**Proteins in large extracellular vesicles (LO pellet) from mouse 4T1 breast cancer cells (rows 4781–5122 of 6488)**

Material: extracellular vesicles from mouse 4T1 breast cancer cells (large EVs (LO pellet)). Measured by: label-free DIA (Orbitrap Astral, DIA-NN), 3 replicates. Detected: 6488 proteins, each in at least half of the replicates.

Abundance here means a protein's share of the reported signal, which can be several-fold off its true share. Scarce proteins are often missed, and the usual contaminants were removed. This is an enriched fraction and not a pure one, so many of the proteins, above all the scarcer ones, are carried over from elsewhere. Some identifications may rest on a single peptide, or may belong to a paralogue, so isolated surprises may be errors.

- Dop1a (Protein DOP1A) [9.5 ppm]
- Rufy2 (RUN and FYVE domain-containing protein 2) [9.4 ppm]
- Raver1 (Ribonucleoprotein PTB-binding 1) [9.4 ppm]
- Gatd3 (Glutamine amidotransferase-like class 1 domain-containing protein 3, mitochondrial) [9.4 ppm]
- Hsd11b1 (11-beta-hydroxysteroid dehydrogenase 1) [9.4 ppm]
- Agpat5 (1-acyl-sn-glycerol-3-phosphate acyltransferase epsilon) [9.4 ppm]
- Celsr2 (Cadherin EGF LAG seven-pass G-type receptor 2) [9.4 ppm]
- Spin4 (Spindlin-4) [9.4 ppm]
- Eya3 (Protein phosphatase EYA3) [9.4 ppm]
- Mgat4a (Alpha-1,3-mannosyl-glycoprotein 4-beta-N-acetylglucosaminyltransferase A) [9.4 ppm]
- Ormdl1 (ORM1-like protein 1) [9.4 ppm]
- Mrm3 (rRNA methyltransferase 3, mitochondrial) [9.4 ppm]
- Ccdc88c (Protein Daple) [9.4 ppm]
- Parvb (Beta-parvin) [9.4 ppm]
- Dvl1 (Segment polarity protein dishevelled homolog DVL-1) [9.4 ppm]
- Mak16 (Protein MAK16 homolog) [9.4 ppm]
- Stk4 (Serine/threonine-protein kinase 4) [9.4 ppm]
- Fads1 (Acyl-CoA (8-3)-desaturase) [9.4 ppm]
- Phlda2 (Pleckstrin homology-like domain family A member 2) [9.4 ppm]
- Ngef (Ephexin-1) [9.4 ppm]
- Lztr1 (Leucine-zipper-like transcriptional regulator 1) [9.3 ppm]
- Dpp7 (Dipeptidyl peptidase 2) [9.3 ppm]
- Pithd1 (PITH domain-containing protein 1) [9.3 ppm]
- Rpf1 (Ribosome production factor 1) [9.3 ppm]
- Mfsd8 (Major facilitator superfamily domain-containing protein 8) [9.3 ppm]
- Mrps24 (Small ribosomal subunit protein uS3m) [9.3 ppm]
- Tmem230 (Transmembrane protein 230) [9.3 ppm]
- Cbx5 (Chromobox protein homolog 5) [9.3 ppm]
- Bccip (BRCA2 and CDKN1A-interacting protein) [9.3 ppm]
- Slfn9 (Schlafen family member 9) [9.3 ppm]
- Fchsd1 (F-BAR and double SH3 domains protein 1) [9.3 ppm]
- Nip7 (60S ribosome subunit biogenesis protein NIP7 homolog) [9.3 ppm]
- Rif1 (Telomere-associated protein RIF1) [9.3 ppm]
- Klc4 (Kinesin light chain 4) [9.3 ppm]
- Prepl (Prolyl endopeptidase-like) [9.2 ppm]
- Ilkap (Integrin-linked kinase-associated serine/threonine phosphatase 2C) [9.2 ppm]
- Hexim1 (Protein HEXIM1) [9.2 ppm]
- Ttc7b (Tetratricopeptide repeat protein 7B) [9.2 ppm]
- Mrpl11 (Large ribosomal subunit protein uL11m) [9.2 ppm]
- Rfx3 (Transcription factor RFX3) [9.2 ppm]
- Notum (Palmitoleoyl-protein carboxylesterase NOTUM) [9.2 ppm]
- Vps41 (Vacuolar protein sorting-associated protein 41 homolog) [9.2 ppm]
- Arsa (Arylsulfatase A) [9.2 ppm]
- Snx8 (Sorting nexin-8) [9.2 ppm]
- Sergef (Secretion-regulating guanine nucleotide exchange factor) [9.2 ppm]
- Itpk1 (Inositol-tetrakisphosphate 1-kinase) [9.2 ppm]
- Noa1 (Nitric oxide-associated protein 1) [9.2 ppm]
- Rexo2 (Oligoribonuclease, mitochondrial) [9.1 ppm]
- Magi3 (Membrane-associated guanylate kinase, WW and PDZ domain-containing protein 3) [9.1 ppm]
- Ccm2 (Cerebral cavernous malformations protein 2 homolog) [9.1 ppm]
- Rnf31 (E3 ubiquitin-protein ligase RNF31) [9.1 ppm]
- Ss18 (Protein SSXT) [9.1 ppm]
- Nmd3 (60S ribosomal export protein NMD3) [9.1 ppm]
- Mon1b (Vacuolar fusion protein MON1 homolog B) [9.1 ppm]
- Pus10 (tRNA pseudouridine synthase Pus10) [9.1 ppm]
- Jpt1 (Jupiter microtubule associated homolog 1) [9.1 ppm]
- Bcl2l13 (Bcl-2-like protein 13) [9.1 ppm]
- Il1r1 (Interleukin-1 receptor type 1) [9 ppm]
- Gtpbp2 (GTP-binding protein 2) [9 ppm]
- Dusp12 (Dual specificity protein phosphatase 12) [9 ppm]
- Mbd2 (Methyl-CpG-binding domain protein 2) [9 ppm]
- Tns4 (Tensin-4) [9 ppm]
- Prmt9 (Protein arginine N-methyltransferase 9) [9 ppm]
- Crtap (Cartilage-associated protein) [9 ppm]
- Ndufab1 (Acyl carrier protein, mitochondrial) [9 ppm]
- H2-T23 (H-2 class I histocompatibility antigen, D-37 alpha chain) [9 ppm]
- Padi3 (Protein-arginine deiminase type-3) [9 ppm]
- Mrps11 (Small ribosomal subunit protein uS11m) [9 ppm]
- Ankrd13a (Ankyrin repeat domain-containing protein 13A) [9 ppm]
- Tgfbr2 (TGF-beta receptor type-2) [9 ppm]
- Hdhd3 (Haloacid dehalogenase-like hydrolase domain-containing protein 3) [9 ppm]
- Bcas2 (Pre-mRNA-splicing factor SPF27) [9 ppm]
- Vav3 (Guanine nucleotide exchange factor VAV3) [8.9 ppm]
- Pdzd11 (PDZ domain-containing protein 11) [8.9 ppm]
- Ccdc124 (Coiled-coil domain-containing protein 124) [8.9 ppm]
- Tmem245 (Transmembrane protein 245) [8.9 ppm]
- Serpinb2 (Plasminogen activator inhibitor 2, macrophage) [8.9 ppm]
- Mrpl19 (Large ribosomal subunit protein bL19m) [8.9 ppm]
- Drap1 (Dr1-associated corepressor) [8.9 ppm]
- Plekhf2 (Pleckstrin homology domain-containing family F member 2) [8.9 ppm]
- Snx15 (Sorting nexin-15) [8.9 ppm]
- Tbc1d4 (TBC1 domain family member 4) [8.9 ppm]
- Micu2 (Calcium uptake protein 2, mitochondrial) [8.9 ppm]
- Pxylp1 (2-phosphoxylose phosphatase 1) [8.9 ppm]
- Pdf (Peptide deformylase, mitochondrial) [8.9 ppm]
- Phlda1 (Pleckstrin homology-like domain family A member 1) [8.9 ppm]
- Commd6 (COMM domain-containing protein 6) [8.9 ppm]
- Mgat5 (Alpha-1,6-mannosylglycoprotein 6-beta-N-acetylglucosaminyltransferase A) [8.8 ppm]
- Mapkap1 (Target of rapamycin complex 2 subunit MAPKAP1) [8.8 ppm]
- Ubxn6 (UBX domain-containing protein 6) [8.8 ppm]
- Nme7 (Nucleoside diphosphate kinase homolog 7) [8.8 ppm]
- Acvr1 (Activin receptor type-1) [8.8 ppm]
- Ggta1 (N-acetyllactosaminide alpha-1,3-galactosyltransferase) [8.8 ppm]
- Ihh (Indian hedgehog protein) [8.8 ppm]
- Pop4 (Ribonuclease P protein subunit p29) [8.8 ppm]
- Ak1 (Adenylate kinase isoenzyme 1) [8.8 ppm]
- Nubp1 (Cytosolic Fe-S cluster assembly factor NUBP1) [8.8 ppm]
- Cops7b (COP9 signalosome complex subunit 7b) [8.8 ppm]
- Eed (Polycomb protein EED) [8.8 ppm]
- Ubash3b (Ubiquitin-associated and SH3 domain-containing protein B) [8.8 ppm]
- Dnajb14 (DnaJ homolog subfamily B member 14) [8.8 ppm]
- Mif4gd (MIF4G domain-containing protein) [8.8 ppm]
- Strip1 (Striatin-interacting protein 1) [8.8 ppm]
- Nme6 (Nucleoside diphosphate kinase 6) [8.8 ppm]
- Txnl4a (Thioredoxin-like protein 4A) [8.8 ppm]
- Ndufs6 (NADH dehydrogenase [ubiquinone] iron-sulfur protein 6, mitochondrial) [8.7 ppm]
- Atm (Serine-protein kinase ATM) [8.7 ppm]
- Dennd2b (DENN domain-containing protein 2B) [8.7 ppm]
- Ano9 (Anoctamin-9) [8.7 ppm]
- Ndc80 (Kinetochore protein NDC80 homolog) [8.7 ppm]
- Spp2 (Secreted phosphoprotein 24) [8.7 ppm]
- Smox (Spermine oxidase) [8.7 ppm]
- Ddb2 (DNA damage-binding protein 2) [8.7 ppm]
- Rab2b (Ras-related protein Rab-2B) [8.7 ppm]
- Wwc2 (Protein WWC2) [8.7 ppm]
- Osbpl5 (Oxysterol-binding protein-related protein 5) [8.6 ppm]
- Cln5 (Bis(monoacylglycero)phosphate synthase CLN5) [8.6 ppm]
- Tnfrsf23 (Tumor necrosis factor receptor superfamily member 23) [8.6 ppm]
- Akt3 (RAC-gamma serine/threonine-protein kinase) [8.6 ppm]
- Fam120b (Constitutive coactivator of peroxisome proliferator-activated receptor gamma) [8.6 ppm]
- Vrk2 (Serine/threonine-protein kinase VRK2) [8.6 ppm]
- Crip1 (Cysteine-rich protein 1) [8.6 ppm]
- Znf330 (Zinc finger protein 330) [8.6 ppm]
- Cdkn2aip (CDKN2A-interacting protein) [8.6 ppm]
- Pigx (GPI alpha-1,4-mannosyltransferase I, stabilizing subunit) [8.6 ppm]
- Pdcd11 (Protein RRP5 homolog) [8.6 ppm]
- Mrrf (Ribosome-recycling factor, mitochondrial) [8.6 ppm]
- Czib (CXXC motif containing zinc binding protein) [8.6 ppm]
- Tmem259 (Membralin) [8.6 ppm]
- Fhl1 (Four and a half LIM domains protein 1) [8.6 ppm]
- Brap (BRCA1-associated protein) [8.6 ppm]
- Mrgbp (MRG/MORF4L-binding protein) [8.6 ppm]
- Txnrd3 (Thioredoxin reductase 3) [8.6 ppm]
- Pomgnt1 (Protein O-linked-mannose beta-1,2-N-acetylglucosaminyltransferase 1) [8.6 ppm]
- Iscu (Iron-sulfur cluster assembly enzyme ISCU) [8.6 ppm]
- Gsta1 (Glutathione S-transferase A1) [8.6 ppm]
- Rpa2 (Replication protein A 32 kDa subunit) [8.5 ppm]
- Slc31a1 (High affinity copper uptake protein 1) [8.5 ppm]
- Maip1 (m-AAA protease-interacting protein 1, mitochondrial) [8.5 ppm]
- Xab2 (Pre-mRNA-splicing factor SYF1) [8.5 ppm]
- Lipe (Hormone-sensitive lipase) [8.5 ppm]
- Eif2ak4 (eIF-2-alpha kinase GCN2) [8.5 ppm]
- Stk38l (Serine/threonine-protein kinase 38-like) [8.5 ppm]
- Clcc1 (Chloride channel CLIC-like protein 1) [8.5 ppm]
- Haus2 (HAUS augmin-like complex subunit 2) [8.5 ppm]
- Gls2 (Glutaminase liver isoform, mitochondrial) [8.5 ppm]
- Nudt19 (Acyl-coenzyme A diphosphatase NUDT19) [8.5 ppm]
- Q91WE4 (UPF0729 protein C18orf32 homolog) [8.5 ppm]
- Acox3 (Peroxisomal acyl-coenzyme A oxidase 3) [8.5 ppm]
- Abl2 (Tyrosine-protein kinase ABL2) [8.5 ppm]
- Pbxip1 (Pre-B-cell leukemia transcription factor-interacting protein 1) [8.5 ppm]
- Tigit (T-cell immunoreceptor with Ig and ITIM domains) [8.5 ppm]
- Lmln (Leishmanolysin-like peptidase) [8.5 ppm]
- Atp10a (Phospholipid-transporting ATPase VA) [8.5 ppm]
- Stard4 (StAR-related lipid transfer protein 4) [8.4 ppm]
- Tamm41 (Phosphatidate cytidylyltransferase, mitochondrial) [8.4 ppm]
- Tmem208 (Transmembrane protein 208) [8.4 ppm]
- Bloc1s3 (Biogenesis of lysosome-related organelles complex 1 subunit 3) [8.4 ppm]
- Cgas (Cyclic GMP-AMP synthase) [8.4 ppm]
- Gjb4 (Gap junction beta-4 protein) [8.4 ppm]
- Mat1a (S-adenosylmethionine synthase isoform type-1) [8.4 ppm]
- Ddx54 (ATP-dependent RNA helicase DDX54) [8.4 ppm]
- Mrps21 (Small ribosomal subunit protein bS21m) [8.4 ppm]
- Mlst8 (Target of rapamycin complex subunit LST8) [8.4 ppm]
- Hexa (Beta-hexosaminidase subunit alpha) [8.4 ppm]
- Rwdd4 (RWD domain-containing protein 4) [8.4 ppm]
- Bcl2 (Apoptosis regulator Bcl-2) [8.4 ppm]
- Tubgcp6 (Gamma-tubulin complex component 6) [8.4 ppm]
- Nop10 (H/ACA ribonucleoprotein complex subunit 3) [8.3 ppm]
- Atp23 (Mitochondrial inner membrane protease ATP23 homolog) [8.3 ppm]
- Senp7 (Sentrin-specific protease 7) [8.3 ppm]
- Stag1 (Cohesin subunit SA-1) [8.3 ppm]
- Med20 (Mediator of RNA polymerase II transcription subunit 20) [8.3 ppm]
- Tubb3 (Tubulin beta-3 chain) [8.3 ppm]
- Ciao2a (Cytosolic iron-sulfur assembly component 2A) [8.3 ppm]
- St6gal1 (Beta-galactoside alpha-2,6-sialyltransferase 1) [8.3 ppm]
- Tanc2 (Protein TANC2) [8.3 ppm]
- Kgd4 (Alpha-ketoglutarate dehydrogenase component 4) [8.3 ppm]
- Aoc2 (Amine oxidase [copper-containing] 2) [8.3 ppm]
- Psip1 (PC4 and SFRS1-interacting protein) [8.3 ppm]
- Stbd1 (Starch-binding domain-containing protein 1) [8.3 ppm]
- Telo2 (Telomere length regulation protein TEL2 homolog) [8.3 ppm]
- Ifi203 (Interferon-activable protein 203) [8.3 ppm]
- Spry4 (Protein sprouty homolog 4) [8.3 ppm]
- Bop1 (Ribosome biogenesis protein BOP1) [8.3 ppm]
- Spryd4 (SPRY domain-containing protein 4) [8.3 ppm]
- Afg2b (ATPase family gene 2 protein homolog B) [8.3 ppm]
- Atr (Serine/threonine-protein kinase ATR) [8.3 ppm]
- Eps8l1 (Epidermal growth factor receptor kinase substrate 8-like protein 1) [8.3 ppm]
- Pomp (Proteasome maturation protein) [8.2 ppm]
- Rnf149 (E3 ubiquitin-protein ligase RNF149) [8.2 ppm]
- Wdr33 (pre-mRNA 3' end processing protein WDR33) [8.2 ppm]
- Timp1 (Metalloproteinase inhibitor 1) [8.2 ppm]
- Nudt8 (Mitochondrial coenzyme A diphosphatase NUDT8) [8.2 ppm]
- Hmgn2 (Non-histone chromosomal protein HMG-17) [8.2 ppm]
- Tnfrsf1b (Tumor necrosis factor receptor superfamily member 1B) [8.2 ppm]
- Fam3a (Protein FAM3A) [8.2 ppm]
- Naf1 (H/ACA ribonucleoprotein complex non-core subunit NAF1) [8.2 ppm]
- Spred1 (Sprouty-related, EVH1 domain-containing protein 1) [8.2 ppm]
- Scyl3 (Protein-associating with the carboxyl-terminal domain of ezrin) [8.2 ppm]
- Ggct (Gamma-glutamylcyclotransferase) [8.2 ppm]
- Ehbp1 (EH domain-binding protein 1) [8.1 ppm]
- Bri3 (Membrane protein BRI3) [8.1 ppm]
- Sh3yl1 (SH3 domain-containing YSC84-like protein 1) [8.1 ppm]
- Mettl9 (Protein-L-histidine N-pros-methyltransferase) [8.1 ppm]
- Ciao2b (Cytosolic iron-sulfur assembly component 2B) [8.1 ppm]
- Rgl2 (Ral guanine nucleotide dissociation stimulator-like 2) [8.1 ppm]
- Pitpnc1 (Cytoplasmic phosphatidylinositol transfer protein 1) [8.1 ppm]
- Leprot (Leptin receptor gene-related protein) [8.1 ppm]
- Dync2i2 (Cytoplasmic dynein 2 intermediate chain 2) [8.1 ppm]
- Ngdn (Neuroguidin) [8.1 ppm]
- Hypk (Huntingtin-interacting protein K) [8.1 ppm]
- Taf9 (Transcription initiation factor TFIID subunit 9) [8.1 ppm]
- Eral1 (GTPase Era, mitochondrial) [8.1 ppm]
- Rps6ka4 (Ribosomal protein S6 kinase alpha-4) [8.1 ppm]
- Homer1 (Homer protein homolog 1) [8.1 ppm]
- Dpp8 (Dipeptidyl peptidase 8) [8.1 ppm]
- Tmem184b (Transmembrane protein 184B) [8.1 ppm]
- P3h1 (Prolyl 3-hydroxylase 1) [8 ppm]
- Jmjd6 (Bifunctional arginine demethylase and lysyl-hydroxylase JMJD6) [8 ppm]
- Prodh (Proline dehydrogenase 1, mitochondrial) [8 ppm]
- Cyb5d2 (Neuferricin) [8 ppm]
- P2rx7 (P2X purinoceptor 7) [8 ppm]
- Wdr47 (WD repeat-containing protein 47) [8 ppm]
- Itpripl1 (Inositol 1,4,5-trisphosphate receptor-interacting protein-like 1) [8 ppm]
- Trmt11 (tRNA (guanine(10)-N(2))-methyltransferase TRMT11) [8 ppm]
- Usp16 (Ubiquitin carboxyl-terminal hydrolase 16) [8 ppm]
- Sorbs2 (Sorbin and SH3 domain-containing protein 2) [8 ppm]
- Ten1 (CST complex subunit TEN1) [8 ppm]
- Orc5 (Origin recognition complex subunit 5) [8 ppm]
- Cavin2 (Caveolae-associated protein 2) [8 ppm]
- Slco4a1 (Solute carrier organic anion transporter family member 4A1) [8 ppm]
- Nsun6 (tRNA (cytosine(72)-C(5))-methyltransferase NSUN6) [8 ppm]
- Dtd2 (D-aminoacyl-tRNA deacylase 2) [8 ppm]
- Tbcc (Tubulin-specific chaperone C) [8 ppm]
- Nprl3 (GATOR1 complex protein NPRL3) [8 ppm]
- Nol6 (Nucleolar protein 6) [8 ppm]
- Tacc3 (Transforming acidic coiled-coil-containing protein 3) [8 ppm]
- Haus1 (HAUS augmin-like complex subunit 1) [8 ppm]
- Ftsj1 (tRNA (cytidine(32)/guanosine(34)-2'-O)-methyltransferase) [7.9 ppm]
- Abhd1 (Protein ABHD1) [7.9 ppm]
- Acss2 (Acetyl-coenzyme A synthetase, cytoplasmic) [7.9 ppm]
- Nkiras2 (NF-kappa-B inhibitor-interacting Ras-like protein 2) [7.9 ppm]
- Slc41a1 (Solute carrier family 41 member 1) [7.9 ppm]
- Usp3 (Ubiquitin carboxyl-terminal hydrolase 3) [7.9 ppm]
- Smdt1 (Essential MCU regulator, mitochondrial) [7.9 ppm]
- Fastkd5 (FAST kinase domain-containing protein 5, mitochondrial) [7.9 ppm]
- Epn1 (Epsin-1) [7.9 ppm]
- Rpusd4 (Pseudouridylate synthase RPUSD4, mitochondrial) [7.9 ppm]
- F2rl1 (Proteinase-activated receptor 2) [7.9 ppm]
- Pex6 (Peroxisomal ATPase PEX6) [7.9 ppm]
- Usp27x (Ubiquitin carboxyl-terminal hydrolase 27) [7.9 ppm]
- Slc39a7 (Zinc transporter SLC39A7) [7.9 ppm]
- Tagln3 (Transgelin-3) [7.9 ppm]
- Dmac2l (ATP synthase subunit s, mitochondrial) [7.9 ppm]
- Mettl16 (RNA N(6)-adenosine-methyltransferase METTL16) [7.9 ppm]
- Ccn1 (CCN family member 1) [7.9 ppm]
- P3h3 (Prolyl 3-hydroxylase 3) [7.9 ppm]
- Morf4l2 (Mortality factor 4-like protein 2) [7.9 ppm]
- Prss12 (Neurotrypsin) [7.9 ppm]
- Mtmr11 (Myotubularin-related protein 11) [7.9 ppm]
- Plekha1 (Pleckstrin homology domain-containing family A member 1) [7.9 ppm]
- Gnl3 (Guanine nucleotide-binding protein-like 3) [7.8 ppm]
- Mzt1 (Mitotic-spindle organizing protein 1) [7.8 ppm]
- Rpe (Ribulose-phosphate 3-epimerase) [7.8 ppm]
- Slc30a5 (Proton-coupled zinc antiporter SLC30A5) [7.8 ppm]
- Prelid1 (PRELI domain-containing protein 1, mitochondrial) [7.8 ppm]
- Arhgap8 (Rho GTPase-activating protein 8) [7.8 ppm]
- Fpgt (Fucose-1-phosphate guanylyltransferase) [7.8 ppm]
- Creld2 (Protein disulfide isomerase Creld2) [7.8 ppm]
- Gpc4 (Glypican-4) [7.8 ppm]
- B3galt6 (Beta-1,3-galactosyltransferase 6) [7.8 ppm]
- Phyh (Phytanoyl-CoA dioxygenase, peroxisomal) [7.8 ppm]
- Ctbs (Di-N-acetylchitobiase) [7.7 ppm]
- Dennd4b (DENN domain-containing protein 4B) [7.7 ppm]
- Rusf1 (RUS family member 1) [7.7 ppm]
- Tmcc3 (Transmembrane and coiled-coil domain protein 3) [7.7 ppm]
- Nav1 (Neuron navigator 1) [7.7 ppm]
- Rbbp5 (Retinoblastoma-binding protein 5) [7.7 ppm]
- Pnn (Pinin) [7.7 ppm]
- Fastkd2 (FAST kinase domain-containing protein 2, mitochondrial) [7.7 ppm]
- Atxn7l3b (Ataxin-7-like protein 3B) [7.7 ppm]
- Slc36a1 (Proton-coupled amino acid transporter 1) [7.7 ppm]
- Ankle2 (Ankyrin repeat and LEM domain-containing protein 2) [7.7 ppm]
- Ctu1 (Cytoplasmic tRNA 2-thiolation protein 1) [7.7 ppm]
- Bmpr1a (Bone morphogenetic protein receptor type-1A) [7.7 ppm]
- Polr2e (DNA-directed RNA polymerases I, II, and III subunit RPABC1) [7.7 ppm]
- C9orf72 (Guanine nucleotide exchange factor C9orf72 homolog) [7.6 ppm]
- Ythdc1 (YTH domain-containing protein 1) [7.6 ppm]
- Cuedc1 (CUE domain-containing protein 1) [7.6 ppm]
- Grb7 (Growth factor receptor-bound protein 7) [7.6 ppm]
- Tsc1 (Hamartin) [7.6 ppm]
- Stx16 (Syntaxin-16) [7.6 ppm]
- Wdr81 (WD repeat-containing protein 81) [7.6 ppm]
- Ccl20 (C-C motif chemokine 20) [7.6 ppm]
- Mrps10 (Small ribosomal subunit protein uS10m) [7.6 ppm]
- Mmab (Corrinoid adenosyltransferase MMAB) [7.6 ppm]
- Antkmt (Adenine nucleotide translocase lysine N-methyltransferase) [7.6 ppm]
- Mical3 ([F-actin]-monooxygenase MICAL3) [7.6 ppm]
- Znhit2 (Zinc finger HIT domain-containing protein 2) [7.5 ppm]
- Cep170 (Centrosomal protein of 170 kDa) [7.5 ppm]
- Psmf1 (Proteasome inhibitor PI31 subunit) [7.5 ppm]
- Slc26a11 (Sodium-independent sulfate anion transporter) [7.5 ppm]
- Acsl6 (Long-chain-fatty-acid--CoA ligase 6) [7.5 ppm]
- Mib1 (E3 ubiquitin-protein ligase MIB1) [7.5 ppm]
- Kctd9 (BTB/POZ domain-containing protein KCTD9) [7.5 ppm]
- Ift25 (Intraflagellar transport protein 25 homolog) [7.5 ppm]
- Ppp1r2 (Protein phosphatase inhibitor 2) [7.5 ppm]
- Crlf2 (Cytokine receptor-like factor 2) [7.5 ppm]
- Cyb5r4 (Cytochrome b5 reductase 4) [7.5 ppm]
- Ubp1 (Upstream-binding protein 1) [7.5 ppm]
- Mars2 (Methionine--tRNA ligase, mitochondrial) [7.5 ppm]
- Tefm (Transcription elongation factor, mitochondrial) [7.5 ppm]
- Ramac (RNA guanine-N7 methyltransferase activating subunit) [7.5 ppm]
- Noc3l (Nucleolar complex protein 3 homolog) [7.5 ppm]
- Hif1an (Hypoxia-inducible factor 1-alpha inhibitor) [7.5 ppm]
- Fam241a (Uncharacterized protein FAM241A) [7.5 ppm]
- Ddx10 (Probable ATP-dependent RNA helicase DDX10) [7.5 ppm]
- Dus3l (tRNA-dihydrouridine(47) synthase [NAD(P)(+)]-like) [7.5 ppm]
- Ssbp2 (Single-stranded DNA-binding protein 2) [7.5 ppm]
- Dph6 (Diphthine--ammonia ligase) [7.5 ppm]
- Pum3 (Pumilio homolog 3) [7.5 ppm]
- Rap1gap (Rap1 GTPase-activating protein 1) [7.5 ppm]
- Med18 (Mediator of RNA polymerase II transcription subunit 18) [7.4 ppm]
- Fam83h (Protein FAM83H) [7.4 ppm]
- Galnt4 (Polypeptide N-acetylgalactosaminyltransferase 4) [7.4 ppm]
- Pgghg (Protein-glucosylgalactosylhydroxylysine glucosidase) [7.4 ppm]
- H2ac4 (Histone H2A type 1-B) [7.4 ppm]
- Slc35a3 (UDP-N-acetylglucosamine transporter) [7.4 ppm]
- Sumf1 (Formylglycine-generating enzyme) [7.4 ppm]
- Ctnnal1 (Alpha-catulin) [7.4 ppm]
- Tmem185b (Transmembrane protein 185B) [7.4 ppm]
- Gnptg (N-acetylglucosamine-1-phosphotransferase subunit gamma) [7.4 ppm]
- Rnaset2a (Ribonuclease T2-A) [7.4 ppm]
- Pten (Phosphatidylinositol 3,4,5-trisphosphate 3-phosphatase and dual-specificity protein phosphatase PTEN) [7.4 ppm]
- Smg7 (Nonsense-mediated mRNA decay factor SMG7) [7.4 ppm]
- Arid2 (AT-rich interactive domain-containing protein 2) [7.4 ppm]
- Slc25a51 (Mitochondrial nicotinamide adenine dinucleotide transporter SLC25A51) [7.4 ppm]
- Igsf9 (Protein turtle homolog A) [7.4 ppm]
- Lrsam1 (E3 ubiquitin-protein ligase LRSAM1) [7.4 ppm]
- Ric8b (Chaperone Ric-8B) [7.4 ppm]
- Rbsn (Rabenosyn-5) [7.4 ppm]